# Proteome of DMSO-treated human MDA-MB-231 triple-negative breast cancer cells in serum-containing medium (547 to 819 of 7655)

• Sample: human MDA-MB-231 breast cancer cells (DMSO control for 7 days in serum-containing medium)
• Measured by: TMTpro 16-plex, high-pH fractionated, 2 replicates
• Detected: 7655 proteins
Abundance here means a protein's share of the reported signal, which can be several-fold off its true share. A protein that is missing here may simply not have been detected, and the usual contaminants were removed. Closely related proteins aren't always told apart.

Tyrosine-protein kinase BAZ1B (BAZ1B): 0.04%; Uveal autoantigen with coiled-coil domains and ankyrin repeats (UACA): 0.04%; C-Jun-amino-terminal kinase-interacting protein 4 (SPAG9): 0.04%; Caveolin-1 (CAV1): 0.04%; Myosin light polypeptide 6 (MYL6): 0.04%; Sister chromatid cohesion protein PDS5 homolog A (PDS5A): 0.04%; Fascin (FSCN1): 0.04%; Microtubule-associated protein RP/EB family member 1 (MAPRE1): 0.04%; S-phase kinase-associated protein 1 (SKP1): 0.04%; Transcription elongation regulator 1 (TCERG1): 0.04%; 26S proteasome regulatory subunit 6B (PSMC4): 0.04%; Large ribosomal subunit protein eL31 (RPL31): 0.04%; 4-trimethylaminobutyraldehyde dehydrogenase (ALDH9A1): 0.04%; Protein unc-45 homolog A (UNC45A): 0.04%; Proteasome subunit alpha type-6 (PSMA6): 0.04%; Ubiquitin carboxyl-terminal hydrolase 9X (USP9X): 0.04%; Alpha-aminoadipic semialdehyde dehydrogenase (ALDH7A1): 0.04%; Prostaglandin E synthase 3 (PTGES3): 0.04%; Glucose-6-phosphate 1-dehydrogenase (G6PD): 0.04%; Eukaryotic translation initiation factor 3 subunit D (EIF3D): 0.04%; 14-3-3 protein beta/alpha (YWHAB): 0.039%; Non-histone chromosomal protein HMG-17 (HMGN2): 0.039%; Coiled-coil domain-containing protein 124 (CCDC124): 0.039%; Leucine-rich repeat flightless-interacting protein 1 (LRRFIP1): 0.039%; Dynamin-like GTPase OPA1, mitochondrial (OPA1): 0.039%; Purine nucleoside phosphorylase (PNP): 0.039%; Integrin alpha-3 (ITGA3): 0.039%; Eukaryotic translation initiation factor 3 subunit J (EIF3J): 0.039%; Phosphoribosylformylglycinamidine synthase (PFAS): 0.039%; DNA replication licensing factor MCM5 (MCM5): 0.039%.
Calretinin (CALB2): 0.039%; Histone deacetylase complex subunit SAP18 (SAP18): 0.039%; Peptidyl-prolyl cis-trans isomerase FKBP4 (FKBP4): 0.039%; E3 ubiquitin-protein ligase HECTD1 (HECTD1): 0.039%; NAD(P) transhydrogenase, mitochondrial (NNT): 0.039%; rRNA 2'-O-methyltransferase fibrillarin (FBL): 0.039%; Calpain-1 catalytic subunit (CAPN1): 0.039%; Large ribosomal subunit protein uL13 (RPL13A): 0.039%; Heat shock protein 75 kDa, mitochondrial (TRAP1): 0.039%; Endoplasmic reticulum resident protein 29 (ERP29): 0.039%; Succinate--CoA ligase [GDP-forming] subunit beta, mitochondrial (SUCLG2): 0.039%; Exosome complex component 10 (EXOSC10): 0.039%; Large ribosomal subunit protein eL20 (RPL18A): 0.039%; Vasodilator-stimulated phosphoprotein (VASP): 0.039%; Serine/threonine-protein kinase VRK1 (VRK1): 0.039%; Chloride intracellular channel protein 4 (CLIC4): 0.039%; Caveolae-associated protein 1 (CAVIN1): 0.039%; Calponin-3 (CNN3): 0.039%; Ataxin-2-like protein (ATXN2L): 0.039%; Clustered mitochondria protein homolog (CLUH): 0.039%; Kinesin light chain 1 (KLC1): 0.038%; Proteasome subunit alpha type-1 (PSMA1): 0.038%; Large ribosomal subunit protein eL14 (RPL14): 0.038%; F-actin-capping protein subunit beta (CAPZB): 0.038%; General vesicular transport factor p115 (USO1): 0.038%; Asparagine--tRNA ligase, cytoplasmic (NARS1): 0.038%; UTP--glucose-1-phosphate uridylyltransferase (UGP2): 0.038%; Cell division cycle and apoptosis regulator protein 1 (CCAR1): 0.038%; Guanine nucleotide-binding protein-like 3 (GNL3): 0.038%; U1 small nuclear ribonucleoprotein 70 kDa (SNRNP70): 0.038%.
6-phosphogluconate dehydrogenase, decarboxylating (PGD): 0.038%; Small ribosomal subunit protein uS7 (RPS5): 0.038%; Tyrosine-protein phosphatase non-receptor type 1 (PTPN1): 0.038%; 5'-nucleotidase (NT5E): 0.038%; U3 small nucleolar RNA-associated protein 14 homolog A (UTP14A): 0.038%; Cullin-1 (CUL1): 0.038%; YLP motif-containing protein 1 (YLPM1): 0.038%; La-related protein 1 (LARP1): 0.038%; Probable ATP-dependent RNA helicase DDX17 (DDX17): 0.038%; Apoptosis inhibitor 5 (API5): 0.038%; Golgi-specific brefeldin A-resistance guanine nucleotide exchange factor 1 (GBF1): 0.038%; Protein transport protein Sec31A (SEC31A): 0.037%; RNA-binding protein 39 (RBM39): 0.037%; Metastasis-associated protein MTA2 (MTA2): 0.037%; Acetyl-CoA carboxylase 1 (ACACA): 0.037%; Flap endonuclease 1 (FEN1): 0.037%; Gamma-interferon-inducible protein 16 (IFI16): 0.037%; Ephrin type-A receptor 2 (EPHA2): 0.037%; Condensin complex subunit 2 (NCAPH): 0.037%; RNA-binding protein 14 (RBM14): 0.037%; Glycogen phosphorylase, liver form (PYGL): 0.037%; Protein diaphanous homolog 3 (DIAPH3): 0.037%; Protein ELYS (AHCTF1): 0.037%; Splicing factor U2AF 65 kDa subunit (U2AF2): 0.037%; Kinetochore protein NDC80 homolog (NDC80): 0.037%; Rho-associated protein kinase 1 (ROCK1): 0.037%; DNA-directed RNA polymerase II subunit RPB1 (POLR2A): 0.037%; V-type proton ATPase subunit C 1 (ATP6V1C1): 0.037%; Transcription elongation factor SPT5 (SUPT5H): 0.037%; Pericentriolar material 1 protein (PCM1): 0.036%.
DNA topoisomerase 2-beta (TOP2B): 0.036%; Transcription factor BTF3 (BTF3): 0.036%; Large ribosomal subunit protein eL37 (RPL37): 0.036%; PALM2-AKAP2 fusion protein (PALM2AKAP2): 0.036%; Large ribosomal subunit protein uL29 (RPL35): 0.036%; Chromobox protein homolog 3 (CBX3): 0.036%; Thioredoxin reductase 1, cytoplasmic (TXNRD1): 0.036%; Exosome complex exonuclease RRP44 (DIS3): 0.036%; Protein CDV3 homolog (CDV3): 0.036%; Thrombospondin-1 (THBS1): 0.036%; Double-stranded RNA-binding protein Staufen homolog 1 (STAU1): 0.036%; DnaJ homolog subfamily A member 2 (DNAJA2): 0.036%; CCHC-type zinc finger nucleic acid binding protein (CNBP): 0.036%; Epidermal growth factor receptor substrate 15-like 1 (EPS15L1): 0.036%; Afadin (AFDN): 0.036%; SUMO-activating enzyme subunit 2 (UBA2): 0.036%; Ran-specific GTPase-activating protein (RANBP1): 0.036%; Heterogeneous nuclear ribonucleoprotein H3 (HNRNPH3): 0.036%; Destrin (DSTN): 0.036%; Trifunctional enzyme subunit beta, mitochondrial (HADHB): 0.036%; SUMO-activating enzyme subunit 1 (SAE1): 0.036%; Condensin complex subunit 3 (NCAPG): 0.036%; Polypyrimidine tract-binding protein 1 (PTBP1): 0.036%; Ataxin-2 (ATXN2): 0.036%; Tubulin beta chain (TUBB): 0.036%; Transportin-1 (TNPO1): 0.036%; Cell division cycle 5-like protein (CDC5L): 0.036%; Adenylosuccinate synthetase isozyme 2 (ADSS2): 0.036%; AP-2 complex subunit beta (AP2B1): 0.035%; Pre-mRNA-processing factor 19 (PRPF19): 0.035%.
Nucleolar protein 56 (NOP56): 0.035%; Ubiquitin carboxyl-terminal hydrolase 7 (USP7): 0.035%; Large ribosomal subunit protein eL33 (RPL35A): 0.035%; Mitotic checkpoint protein BUB3 (BUB3): 0.035%; Actin-like protein 6A (ACTL6A): 0.035%; AP-2 complex subunit alpha-1 (AP2A1): 0.035%; Large ribosomal subunit protein eL30 (RPL30): 0.035%; Peroxisomal multifunctional enzyme type 2 (HSD17B4): 0.035%; Serine/threonine-protein phosphatase 5 (PPP5C): 0.035%; Complement component 1 Q subcomponent-binding protein, mitochondrial (C1QBP): 0.035%; Protein RCC2 (RCC2): 0.035%; Nck-associated protein 1 (NCKAP1): 0.035%; Scaffold attachment factor B2 (SAFB2): 0.035%; Glutaredoxin-3 (GLRX3): 0.035%; Small nuclear ribonucleoprotein Sm D2 (SNRPD2): 0.035%; Dihydrolipoyl dehydrogenase, mitochondrial (DLD): 0.035%; Transport and Golgi organization protein 1 homolog (MIA3): 0.035%; Cytoplasmic dynein 1 light intermediate chain 1 (DYNC1LI1): 0.035%; Acetyl-CoA acetyltransferase, mitochondrial (ACAT1): 0.035%; WD repeat-containing protein 43 (WDR43): 0.035%; Ubiquitin carboxyl-terminal hydrolase 5 (USP5): 0.035%; RNA-binding motif protein, X chromosome (RBMX): 0.035%; Telomere-associated protein RIF1 (RIF1): 0.035%; Parafibromin (CDC73): 0.035%; Methionine aminopeptidase 2 (METAP2): 0.035%; Sterol carrier protein 2 (SCP2): 0.035%; Dynamin-binding protein (DNMBP): 0.035%; Importin-4 (IPO4): 0.034%; KRR1 small subunit processome component homolog (KRR1): 0.034%; Dynamin-1-like protein (DNM1L): 0.034%.
ELAV-like protein 1 (ELAVL1): 0.034%; High mobility group protein B2 (HMGB2): 0.034%; Tumor protein D54 (TPD52L2): 0.034%; Pre-rRNA-processing protein TSR1 homolog (TSR1): 0.034%; Heterogeneous nuclear ribonucleoprotein F (HNRNPF): 0.034%; Rho guanine nucleotide exchange factor 1 (ARHGEF1): 0.034%; Protein transport protein Sec24C (SEC24C): 0.034%; Hippocalcin-like protein 1 (HPCAL1): 0.034%; Histone H1.10 (H1-10): 0.034%; Paxillin (PXN): 0.034%; U2 snRNP-associated SURP motif-containing protein (U2SURP): 0.034%; Small ribosomal subunit protein uS10 (RPS20): 0.034%; Proteasome activator complex subunit 3 (PSME3): 0.034%; Sister chromatid cohesion protein PDS5 homolog B (PDS5B): 0.034%; Very long-chain specific acyl-CoA dehydrogenase, mitochondrial (ACADVL): 0.034%; DNA replication licensing factor MCM7 (MCM7): 0.034%; Protein SDA1 homolog (SDAD1): 0.034%; Reticulon-4 (RTN4): 0.034%; Pescadillo homolog (PES1): 0.034%; Alkyldihydroxyacetonephosphate synthase, peroxisomal (AGPS): 0.034%; ERO1-like protein alpha (ERO1A): 0.034%; RNA transcription, translation and transport factor protein (RTRAF): 0.034%; Prolyl endopeptidase (PREP): 0.034%; CCN family member 2 (CCN2): 0.034%; DnaJ homolog subfamily C member 8 (DNAJC8): 0.034%; NF-kappa-B-repressing factor (NKRF): 0.034%; DNA repair nuclease/redox regulator APEX1 (APEX1): 0.034%; Small ribosomal subunit protein uS12 (RPS23): 0.034%; Phosphoserine aminotransferase (PSAT1): 0.034%; BRCA2 and CDKN1A-interacting protein (BCCIP): 0.034%.
Wings apart-like protein homolog (WAPL): 0.034%; Nuclear pore complex protein Nup155 (NUP155): 0.034%; Serine/arginine-rich splicing factor 3 (SRSF3): 0.034%; Rho guanine nucleotide exchange factor 2 (ARHGEF2): 0.033%; Mitochondrial proton/calcium exchanger protein (LETM1): 0.033%; Citrate synthase, mitochondrial (CS): 0.033%; Succinate dehydrogenase [ubiquinone] flavoprotein subunit, mitochondrial (SDHA): 0.033%; 14-3-3 protein eta (YWHAH): 0.033%; Phospholipase A-2-activating protein (PLAA): 0.033%; Src substrate cortactin (CTTN): 0.033%; Enhancer of mRNA-decapping protein 4 (EDC4): 0.033%; AP-3 complex subunit delta-1 (AP3D1): 0.033%; ADP/ATP translocase 2 (SLC25A5): 0.033%; eIF5-mimic protein 1 (BZW2): 0.033%; Cathepsin D (CTSD): 0.033%; Ribosome biogenesis regulatory protein homolog (RRS1): 0.033%; Coiled-coil and C2 domain-containing protein 1A (CC2D1A): 0.033%; Serine/threonine-protein kinase 10 (STK10): 0.033%; 14-3-3 protein theta (YWHAQ): 0.033%; Signal transducer and activator of transcription 1-alpha/beta (STAT1): 0.033%; Nuclear pore complex protein Nup214 (NUP214): 0.033%; BAG family molecular chaperone regulator 2 (BAG2): 0.033%; Aspartyl/asparaginyl beta-hydroxylase (ASPH): 0.033%; Proteasome subunit alpha type-4 (PSMA4): 0.033%; Mitotic spindle assembly checkpoint protein MAD1 (MAD1L1): 0.033%; Ribosome maturation protein SBDS (SBDS): 0.033%; Erbin (ERBIN): 0.033%; Coactosin-like protein (COTL1): 0.032%; Histone H3-7 (H3-7): 0.032%; WD40 repeat-containing protein SMU1 (SMU1): 0.032%.
Retinoblastoma-associated protein (RB1): 0.032%; Proteasome subunit alpha type-3 (PSMA3): 0.032%; 26S proteasome non-ATPase regulatory subunit 4 (PSMD4): 0.032%; Catenin delta-1 (CTNND1): 0.032%; Glyoxalase domain-containing protein 4 (GLOD4): 0.032%; Actin-related protein 2 (ACTR2): 0.032%; Eukaryotic peptide chain release factor subunit 1 (ETF1): 0.032%; Peroxiredoxin-2 (PRDX2): 0.032%; RNA-binding protein 6 (RBM6): 0.032%; PHD finger protein 3 (PHF3): 0.032%; Rho GTPase-activating protein 18 (ARHGAP18): 0.032%; Presequence protease, mitochondrial (PITRM1): 0.032%; Histone H1.0 (H1-0): 0.032%; Aminopeptidase B (RNPEP): 0.032%; Hydroxyacyl-coenzyme A dehydrogenase, mitochondrial (HADH): 0.032%; ATP-dependent RNA helicase DDX54 (DDX54): 0.032%; Dynactin subunit 2 (DCTN2): 0.032%; Pumilio homolog 3 (PUM3): 0.032%; FAST kinase domain-containing protein 4 (TBRG4): 0.032%; U4/U6.U5 tri-snRNP-associated protein 1 (SART1): 0.032%; Protein LYRIC (MTDH): 0.032%; Prosaposin (PSAP): 0.032%; U3 small nucleolar RNA-interacting protein 2 (RRP9): 0.032%; Zinc phosphodiesterase ELAC protein 2 (ELAC2): 0.032%; Cysteine and histidine-rich domain-containing protein 1 (CHORDC1): 0.032%; Protein PRRC2A (PRRC2A): 0.032%; Peptidyl-prolyl cis-trans isomerase FKBP5 (FKBP5): 0.032%; Far upstream element-binding protein 3 (FUBP3): 0.032%; Insulin-degrading enzyme (IDE): 0.032%; Enoyl-CoA hydratase, mitochondrial (ECHS1): 0.031%.
Pyruvate carboxylase, mitochondrial (PC): 0.031%; Ankycorbin (RAI14): 0.031%; Protein O-GlcNAcase (OGA): 0.031%; Serpin H1 (SERPINH1): 0.031%; Protein scribble homolog (SCRIB): 0.031%; Isoleucine--tRNA ligase, mitochondrial (IARS2): 0.031%; Nucleolar protein 14 (NOP14): 0.031%; Parkinson disease protein 7 (PARK7): 0.031%; Large ribosomal subunit protein eL15 (RPL15): 0.031%; Spartin (SPART): 0.031%; ATP-dependent RNA helicase DDX55 (DDX55): 0.031%; Protein TFG (TFG): 0.031%; Copine-1 (CPNE1): 0.031%; Dihydrolipoyllysine-residue succinyltransferase component of 2-oxoglutarate dehydrogenase complex, mitochondrial (DLST): 0.031%; Apoptosis-inducing factor 1, mitochondrial (AIFM1): 0.031%; Cullin-2 (CUL2): 0.031%; Nuclear protein localization protein 4 homolog (NPLOC4): 0.031%; Nuclear cap-binding protein subunit 1 (NCBP1): 0.031%; Neutral cholesterol ester hydrolase 1 (NCEH1): 0.031%; HBS1-like protein (HBS1L): 0.031%; Dihydropyrimidinase-related protein 2 (DPYSL2): 0.031%; Protein CIP2A (CIP2A): 0.031%; E3 ubiquitin-protein ligase TRIP12 (TRIP12): 0.031%; SEC23-interacting protein (SEC23IP): 0.031%; SPATS2-like protein (SPATS2L): 0.031%; TBC1 domain family member 4 (TBC1D4): 0.031%; Adenosine kinase (ADK): 0.031%; H/ACA ribonucleoprotein complex subunit DKC1 (DKC1): 0.031%; Thimet oligopeptidase (THOP1): 0.031%; Melanoma-associated antigen D2 (MAGED2): 0.031%.
Tubulin-folding cofactor B (TBCB): 0.03%; Armadillo repeat-containing protein 6 (ARMC6): 0.03%; Replication factor C subunit 4 (RFC4): 0.03%.